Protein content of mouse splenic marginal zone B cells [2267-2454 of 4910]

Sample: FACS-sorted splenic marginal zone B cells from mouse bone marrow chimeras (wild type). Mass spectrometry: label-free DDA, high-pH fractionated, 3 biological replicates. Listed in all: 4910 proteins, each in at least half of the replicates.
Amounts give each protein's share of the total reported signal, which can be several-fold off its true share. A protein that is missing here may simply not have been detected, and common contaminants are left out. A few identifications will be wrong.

| Symbol | Accession | Protein | Abundance (ppm) | Seen in |
| --- | --- | --- | --- | --- |
| Rbbp6 | P97868 | E3 ubiquitin-protein ligase RBBP6 | 38 | 3/3 |
| Srp9 | P49962 | Signal recognition particle 9 kDa protein | 38 | 3/3 |
| Tnpo3 | Q6P2B1 | Transportin-3 | 38 | 3/3 |
| Ptp4a2 | O70274 | Protein tyrosine phosphatase type IVA 2 | 38 | 3/3 |
| Glrx5 | Q80Y14 | Glutaredoxin-related protein 5, mitochondrial | 38 | 3/3 |
| Cnpy4 | Q8BQ47 | Protein canopy homolog 4 | 38 | 3/3 |
| Irf4 | Q64287 | Interferon regulatory factor 4 | 38 | 3/3 |
| Eny2 | Q9JIX0 | Transcription and mRNA export factor ENY2 | 38 | 3/3 |
| Irag2 | Q60664 | Inositol 1,4,5-triphosphate receptor associated 2 | 38 | 3/3 |
| Ralgps2 | Q9ERD6 | Ras-specific guanine nucleotide-releasing factor RalGPS2 | 38 | 3/3 |
| Ccm2 | Q8K2Y9 | Cerebral cavernous malformations protein 2 homolog | 38 | 3/3 |
| Unc119 | Q9Z2R6 | Protein unc-119 homolog A | 38 | 3/3 |
| Nt5c3b | Q3UFY7 | 7-methylguanosine phosphate-specific 5'-nucleotidase | 38 | 3/3 |
| Rdh14 | Q9ERI6 | Retinol dehydrogenase 14 | 38 | 3/3 |
| Ppp4c | P97470 | Serine/threonine-protein phosphatase 4 catalytic subunit | 38 | 3/3 |
| Ube2h | P62257 | Ubiquitin-conjugating enzyme E2 H | 38 | 3/3 |
| Drg2 | Q9QXB9 | Developmentally-regulated GTP-binding protein 2 | 38 | 3/3 |
| Rhot1 | Q8BG51 | Mitochondrial Rho GTPase 1 | 38 | 3/3 |
| Vamp8 | O70404 | Vesicle-associated membrane protein 8 | 37 | 3/3 |
| Rars2 | Q3U186 | Probable arginine--tRNA ligase, mitochondrial | 37 | 3/3 |
| Commd3 | Q63829 | COMM domain-containing protein 3 | 37 | 3/3 |
| Csde1 | Q91W50 | Cold shock domain-containing protein E1 | 37 | 3/3 |
| Nol6 | Q8R5K4 | Nucleolar protein 6 | 37 | 3/3 |
| Elp1 | Q7TT37 | Elongator complex protein 1 | 37 | 3/3 |
| Uba3 | Q8C878 | NEDD8-activating enzyme E1 catalytic subunit | 37 | 3/3 |
| Emc8 | O70378 | ER membrane protein complex subunit 8 | 37 | 3/3 |
| Idh1 | O88844 | Isocitrate dehydrogenase [NADP] cytoplasmic | 37 | 3/3 |
| Pole3 | Q9JKP7 | DNA polymerase epsilon subunit 3 | 37 | 3/3 |
| Dcxr | Q91X52 | L-xylulose reductase | 37 | 3/3 |
| Eif2b5 | Q8CHW4 | Translation initiation factor eIF2B subunit epsilon | 37 | 3/3 |
| Dpp4 | P28843 | Dipeptidyl peptidase 4 | 37 | 3/3 |
| Usp15 | Q8R5H1 | Ubiquitin carboxyl-terminal hydrolase 15 | 37 | 3/3 |
| Plin3 | Q9DBG5 | Perilipin-3 | 37 | 3/3 |
| Mff | Q6PCP5 | Mitochondrial fission factor | 37 | 3/3 |
| Lyrm4 | Q8K215 | LYR motif-containing protein 4 | 37 | 3/3 |
| Atp6v1h | Q8BVE3 | V-type proton ATPase subunit H | 37 | 3/3 |
| Hspg2 | Q05793 | Basement membrane-specific heparan sulfate proteoglycan core protein | 37 | 2/3 |
| Trim5 | E9PV98 | Tripartite motif-containing 5 | 37 | 3/3 |
| Cul4b | A2A432 | Cullin-4B | 37 | 3/3 |
| Atp6v1c1 | Q9Z1G3 | V-type proton ATPase subunit C 1 | 37 | 3/3 |
| Aup1 | P70295 | Lipid droplet-regulating VLDL assembly factor AUP1 | 37 | 3/3 |
| Pepd | Q11136 | Xaa-Pro dipeptidase | 37 | 3/3 |
| Plec | Q9QXS1 | Plectin | 37 | 3/3 |
| Vwa8 | Q8CC88 | von Willebrand factor A domain-containing protein 8 | 37 | 3/3 |
| Ggps1 | Q9WTN0 | Geranylgeranyl pyrophosphate synthase | 37 | 3/3 |
| Nudcd2 | Q9CQ48 | NudC domain-containing protein 2 | 37 | 3/3 |
| Mettl3 | Q8C3P7 | N(6)-adenosine-methyltransferase catalytic subunit METTL3 | 37 | 3/3 |
| Baz1a | O88379 | Bromodomain adjacent to zinc finger domain protein 1A | 37 | 3/3 |
| Timm17b | Q9Z0V7 | Mitochondrial import inner membrane translocase subunit Tim17-B | 37 | 3/3 |
| Rnf20 | Q5DTM8 | E3 ubiquitin-protein ligase BRE1A | 37 | 3/3 |
| Rab35 | Q6PHN9 | Ras-related protein Rab-35 | 37 | 3/3 |
| Ccdc127 | Q3TC33 | Coiled-coil domain-containing protein 127 | 37 | 3/3 |
| Lyar | Q08288 | Cell growth-regulating nucleolar protein | 37 | 3/3 |
| Apoo | Q9DCZ4 | MICOS complex subunit Mic26 | 36 | 3/3 |
| Tamm41 | Q3TUH1 | Phosphatidate cytidylyltransferase, mitochondrial | 36 | 3/3 |
| Ankfy1 | Q810B6 | Rabankyrin-5 | 36 | 3/3 |
| Larp7 | Q05CL8 | La-related protein 7 | 36 | 3/3 |
| Timm13 | P62075 | Mitochondrial import inner membrane translocase subunit Tim13 | 36 | 3/3 |
| Hscb | Q8K3A0 | Iron-sulfur cluster co-chaperone protein HscB | 36 | 3/3 |
| Trappc6b | Q9D289 | Trafficking protein particle complex subunit 6B | 36 | 3/3 |
| Tm6sf1 | P58749 | Transmembrane 6 superfamily member 1 | 36 | 3/3 |
| Wdr3 | Q8BHB4 | WD repeat-containing protein 3 | 36 | 3/3 |
| Txnrd2 | Q9JLT4 | Thioredoxin reductase 2, mitochondrial | 36 | 3/3 |
| Ap3b1 | Q9Z1T1 | AP-3 complex subunit beta-1 | 36 | 3/3 |
| Sh3glb2 | Q8R3V5 | Endophilin-B2 | 36 | 3/3 |
| Ctdp1 | Q7TSG2 | RNA polymerase II subunit A C-terminal domain phosphatase | 36 | 3/3 |
| Prcc | Q9EQC8 | Papillary Renal Cell carcinoma (Translocation-associated) | 36 | 3/3 |
| P01638 | P01638 | Ig kappa chain V-V region L6 | 36 | 3/3 |
| Sec23ip | Q6NZC7 | SEC23-interacting protein | 36 | 3/3 |
| Smarca2 | Q6DIC0 | SWI/SNF-related matrix-associated actin-dependent regulator of chromatin subfamily A member 2 | 36 | 3/3 |
| Pfdn6 | Q03958 | Prefoldin subunit 6 | 36 | 3/3 |
| Thoc6 | Q5U4D9 | THO complex subunit 6 homolog | 36 | 3/3 |
| Thyn1 | Q91YJ3 | Thymocyte nuclear protein 1 | 36 | 3/3 |
| Spr | Q64105 | Sepiapterin reductase | 36 | 3/3 |
| Thoc1 | Q8R3N6 | THO complex subunit 1 | 36 | 3/3 |
| Gusb | P12265 | Beta-glucuronidase | 36 | 3/3 |
| Mtnd1 | P03888 | NADH-ubiquinone oxidoreductase chain 1 | 36 | 2/3 |
| Stk26 | Q99JT2 | Serine/threonine-protein kinase 26 | 36 | 3/3 |
| Atad1 | Q9D5T0 | Outer mitochondrial transmembrane helix translocase | 36 | 3/3 |
| Pdcl3 | Q8BVF2 | Phosducin-like protein 3 | 36 | 3/3 |
| Strn4 | P58404 | Striatin-4 | 36 | 3/3 |
| Mtcl1 | Q3UHU5 | Microtubule cross-linking factor 1 | 36 | 2/3 |
| Ube2j1 | Q9JJZ4 | Ubiquitin-conjugating enzyme E2 J1 | 36 | 3/3 |
| Rps6ka5 | Q8C050 | Ribosomal protein S6 kinase alpha-5 | 36 | 3/3 |
| Bcl11a | Q9QYE3 | BCL11 transcription factor A | 35 | 3/3 |
| Rhof | Q8BYP3 | Rho-related GTP-binding protein RhoF | 35 | 3/3 |
| Ubr2 | Q6WKZ8 | E3 ubiquitin-protein ligase UBR2 | 35 | 3/3 |
| Kbtbd11 | Q8BNW9 | Kelch repeat and BTB domain-containing protein 11 | 35 | 3/3 |
| Slc25a22 | Q9D6M3 | Mitochondrial glutamate carrier 1 | 35 | 3/3 |
| Mrpl27 | Q99N92 | Large ribosomal subunit protein bL27m | 35 | 3/3 |
| Fam114a2 | Q8VE88 | Protein FAM114A2 | 35 | 3/3 |
| Plekhf2 | Q91WB4 | Pleckstrin homology domain-containing family F member 2 | 35 | 3/3 |
| Prkce | P16054 | Protein kinase C epsilon type | 35 | 2/3 |
| Dhrs1 | Q99L04 | Dehydrogenase/reductase SDR family member 1 | 35 | 3/3 |
| Ckap4 | Q8BMK4 | Cytoskeleton-associated protein 4 | 35 | 3/3 |
| Supt6h | Q62383 | Transcription elongation factor SPT6 | 35 | 3/3 |
| Mad2l1 | Q9Z1B5 | Mitotic spindle assembly checkpoint protein MAD2A | 35 | 3/3 |
| Acaca | Q5SWU9 | Acetyl-CoA carboxylase 1 | 35 | 3/3 |
| Ahctf1 | Q8CJF7 | Protein ELYS | 35 | 3/3 |
| Washc2 | Q6PGL7 | WASH complex subunit 2 | 35 | 3/3 |
| Ptrh2 | Q8R2Y8 | Peptidyl-tRNA hydrolase 2, mitochondrial | 35 | 3/3 |
| Terf2ip | Q91VL8 | Telomeric repeat-binding factor 2-interacting protein 1 | 35 | 3/3 |
| Trmt1l | A2RSY6 | tRNA (guanine(27)-N(2))-dimethyltransferase | 35 | 3/3 |
| Nedd9 | O35177 | Enhancer of filamentation 1 | 35 | 3/3 |
| Tsg101 | Q61187 | Tumor susceptibility gene 101 protein | 35 | 3/3 |
| Gimap5 | Q8BWF2 | GTPase IMAP family member 5 | 35 | 3/3 |
| Lars1 | Q8BMJ2 | Leucine--tRNA ligase, cytoplasmic | 35 | 3/3 |
| Ddx54 | Q8K4L0 | ATP-dependent RNA helicase DDX54 | 35 | 3/3 |
| Ufm1 | P61961 | Ubiquitin-fold modifier 1 | 35 | 3/3 |
| Slc30a7 | Q9JKN1 | Zinc transporter 7 | 35 | 3/3 |
| Fgd3 | O88842 | FYVE, RhoGEF and PH domain-containing protein 3 | 35 | 3/3 |
| Rbm28 | Q8CGC6 | RNA-binding protein 28 | 35 | 3/3 |
| Acad10 | Q8K370 | Acyl-CoA dehydrogenase family member 10 | 35 | 3/3 |
| Ylpm1 | Q9R0I7 | YLP motif-containing protein 1 | 35 | 3/3 |
| Vac14 | Q80WQ2 | Protein VAC14 homolog | 35 | 3/3 |
| Grk6 | O70293 | G protein-coupled receptor kinase 6 | 35 | 3/3 |
| Txndc5 | Q91W90 | Thioredoxin domain-containing protein 5 | 35 | 3/3 |
| Ppie | Q9QZH3 | Peptidyl-prolyl cis-trans isomerase E | 35 | 3/3 |
| Hnrnph2 | P70333 | Heterogeneous nuclear ribonucleoprotein H2 | 34 | 3/3 |
| Ppp1r21 | Q3TDD9 | Protein phosphatase 1 regulatory subunit 21 | 34 | 3/3 |
| Eif2b2 | Q99LD9 | Translation initiation factor eIF2B subunit beta | 34 | 3/3 |
| Bola1 | Q9D8S9 | BolA-like protein 1 | 34 | 3/3 |
| Mrpl58 | Q8R035 | Large ribosomal subunit protein mL62 | 34 | 3/3 |
| Utp6 | Q8VCY6 | U3 small nucleolar RNA-associated protein 6 homolog | 34 | 3/3 |
| Maco1 | Q7TQE6 | Macoilin | 34 | 2/3 |
| Rfc2 | Q9WUK4 | Replication factor C subunit 2 | 34 | 3/3 |
| Araf | P04627 | Serine/threonine-protein kinase A-Raf | 34 | 3/3 |
| Ints6 | Q6PCM2 | Integrator complex subunit 6 | 34 | 3/3 |
| Max | P28574 | Protein max | 34 | 3/3 |
| Nop9 | Q8BMC4 | Nucleolar protein 9 | 34 | 3/3 |
| Snf8 | Q9CZ28 | Vacuolar-sorting protein SNF8 | 34 | 3/3 |
| Nudt3 | Q9JI46 | Diphosphoinositol polyphosphate phosphohydrolase 1 | 34 | 3/3 |
| Smyd5 | Q3TYX3 | Protein-lysine N-trimethyltransferase SMYD5 | 34 | 3/3 |
| Gga2 | Q6P5E6 | ADP-ribosylation factor-binding protein GGA2 | 34 | 3/3 |
| Hdhd5 | Q91WM2 | Haloacid dehalogenase-like hydrolase domain-containing 5 | 34 | 3/3 |
| Phip | Q8VDD9 | PH-interacting protein | 34 | 3/3 |
| Dcaf13 | Q6PAC3 | DDB1- and CUL4-associated factor 13 | 34 | 3/3 |
| Angel2 | Q8K1C0 | Protein angel homolog 2 | 34 | 3/3 |
| Ipo9 | Q91YE6 | Importin-9 | 34 | 3/3 |
| Mtif2 | Q91YJ5 | Translation initiation factor IF-2, mitochondrial | 34 | 3/3 |
| Pigs | Q6PD26 | GPI-anchor transamidase component PIGS | 34 | 3/3 |
| Thap11 | Q9JJD0 | THAP domain-containing protein 11 | 34 | 3/3 |
| Xpo5 | Q924C1 | Exportin-5 | 34 | 3/3 |
| Irak4 | Q8R4K2 | Interleukin-1 receptor-associated kinase 4 | 34 | 3/3 |
| Ttll12 | Q3UDE2 | Tubulin--tyrosine ligase-like protein 12 | 34 | 3/3 |
| Map1s | Q8C052 | Microtubule-associated protein 1S | 34 | 3/3 |
| Zmynd8 | Q3U1M7 | Zinc finger, MYND-type containing 8 | 34 | 3/3 |
| Nubp1 | Q9R060 | Cytosolic Fe-S cluster assembly factor NUBP1 | 34 | 3/3 |
| Ndufb9 | Q9CQJ8 | NADH dehydrogenase [ubiquinone] 1 beta subcomplex subunit 9 | 34 | 3/3 |
| Mtor | Q9JLN9 | Serine/threonine-protein kinase mTOR | 34 | 3/3 |
| Asl | Q91YI0 | Argininosuccinate lyase | 33 | 3/3 |
| Sap130 | Q8BIH0 | Histone deacetylase complex subunit SAP130 | 33 | 3/3 |
| Gadd45gip1 | Q9CR59 | Large ribosomal subunit protein mL64 | 33 | 3/3 |
| Pfdn4 | E9Q6U4 | Prefoldin subunit 4 | 33 | 3/3 |
| Cyth1 | Q9QX11 | Cytohesin-1 | 33 | 3/3 |
| Spag7 | Q7TNE3 | Sperm-associated antigen 7 | 33 | 3/3 |
| Wbp2 | P97765 | WW domain-binding protein 2 | 33 | 3/3 |
| Ube2r2 | Q6ZWZ2 | Ubiquitin-conjugating enzyme E2 R2 | 33 | 2/3 |
| Ero1a | Q8R180 | ERO1-like protein alpha | 33 | 3/3 |
| Mlycd | Q99J39 | Malonyl-CoA decarboxylase, mitochondrial | 33 | 3/3 |
| Ntpcr | Q9CQA9 | Cancer-related nucleoside-triphosphatase homolog | 33 | 3/3 |
| Cltb | Q6IRU5 | Clathrin light chain B | 33 | 3/3 |
| Edc3 | Q8K2D3 | Enhancer of mRNA-decapping protein 3 | 33 | 3/3 |
| Col4a1 | P02463 | Collagen alpha-1(IV) chain | 33 | 3/3 |
| Coq8a | Q60936 | Atypical kinase COQ8A, mitochondrial | 33 | 3/3 |
| Hvcn1 | Q3U2S8 | Voltage-gated hydrogen channel 1 | 33 | 3/3 |
| Pip4p1 | Q3TWL2 | Type 1 phosphatidylinositol 4,5-bisphosphate 4-phosphatase | 33 | 3/3 |
| Def6 | Q8C2K1 | Differentially expressed in FDCP 6 | 33 | 3/3 |
| Dmap1 | Q9JI44 | DNA methyltransferase 1-associated protein 1 | 33 | 3/3 |
| Romo1 | P60603 | Reactive oxygen species modulator 1 | 33 | 3/3 |
| Emc1 | Q8C7X2 | ER membrane protein complex subunit 1 | 33 | 3/3 |
| Utp14a | Q640M1 | U3 small nucleolar RNA-associated protein 14 homolog A | 33 | 3/3 |
| Vps35l | Q8BWQ6 | VPS35 endosomal protein-sorting factor-like | 33 | 3/3 |
| Oxa1l | Q8BGA9 | Mitochondrial inner membrane protein OXA1L | 33 | 3/3 |
| Ppan | Q91YU8 | Suppressor of SWI4 1 homolog | 33 | 3/3 |
| Arid1b | E9Q4N7 | AT-rich interactive domain-containing protein 1B | 33 | 3/3 |
| Agap2 | Q3UHD9 | Arf-GAP with GTPase, ANK repeat and PH domain-containing protein 2 | 33 | 3/3 |
| Metap1 | Q8BP48 | Methionine aminopeptidase 1 | 33 | 3/3 |
| Pou2af1 | Q64693 | POU domain class 2-associating factor 1 | 33 | 3/3 |
| Mrpl4 | Q9DCU6 | Large ribosomal subunit protein uL4m | 33 | 3/3 |
| Tp53bp1 | P70399 | TP53-binding protein 1 | 33 | 3/3 |
| Acbd3 | Q8BMP6 | Golgi resident protein GCP60 | 33 | 3/3 |
| Psme3ip1 | Q91WE2 | PSME3-interacting protein | 33 | 3/3 |
| Tfip11 | Q9ERA6 | Tuftelin-interacting protein 11 | 33 | 3/3 |
| Gpkow | Q56A08 | G-patch domain and KOW motifs-containing protein | 33 | 3/3 |
| Lsm3 | P62311 | U6 snRNA-associated Sm-like protein LSm3 | 33 | 3/3 |
| Bud23 | Q9CY21 | 18S rRNA (guanine-N(7))-methyltransferase | 33 | 3/3 |
| Csnk2a2 | O54833 | Casein kinase II subunit alpha' | 33 | 3/3 |